== AZU1 (Azurocidin) in Sus scrofa ==

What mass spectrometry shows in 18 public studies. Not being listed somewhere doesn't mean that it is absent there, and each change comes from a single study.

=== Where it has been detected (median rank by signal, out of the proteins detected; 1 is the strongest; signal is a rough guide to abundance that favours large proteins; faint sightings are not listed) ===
  airway leukocytes — #63 of 2400 (1 study)
  feces (microbial community with Sus scrofa domesticus) — #38 of 160 (1 study)
  ileal contents — #67 of 270 (1 study)
  monocyte-derived macrophages — #75 of 170 (1 study)
  monocyte-derived macrophages (Sus scrofa with Suid alphaherpesvirus 1) — #84 of 200 (1 study)
  sperm — #260 of 1800 (1 study)
  lung — #480 of 4200 (2 studies, 260 to 700)
  lung — #400 of 2800 (2 studies, 94 to 700)
  lung upper lobe — #510 of 2900 (1 study)
  heart — #480 of 2400 (1 study)
  proximal colon — #620 of 3500 (1 study)
  lung lower lobe — #920 of 3200 (1 study)
  peripheral blood mononuclear cells — #980 of 2800 (1 study)
  vocal fold — #970 of 1600 (1 study)
  cecum — #1600 of 3500 (1 study)
  ileum — #1500 of 3300 (1 study)
  breast — #1400 of 2200 (1 study)
  liver — #2300 of 5600 (1 study)
  heart left ventricle — #2200 of 3500 (1 study)
  pancreas — #4400 of 6500 (2 studies, 4200 to 4600)

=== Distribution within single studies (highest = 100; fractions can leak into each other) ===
  proximal colon 100, distal colon 77, jejunum 45

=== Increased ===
  lung biopsies of anaesthetised Yorkshire pigs; endpoint after lavage and harmful ventilation vs before injury: 8.1x (n=2)

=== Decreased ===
  monocyte-derived macrophages differentiated in culture from blood of domestic pigs; African swine fever virus infection (24 h) vs mock infection: 6.1x (n=3)

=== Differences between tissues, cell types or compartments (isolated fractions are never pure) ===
  gastrointestinal mucus of adult pig; jejunum vs proximal colon: 2.2x lower (n=3)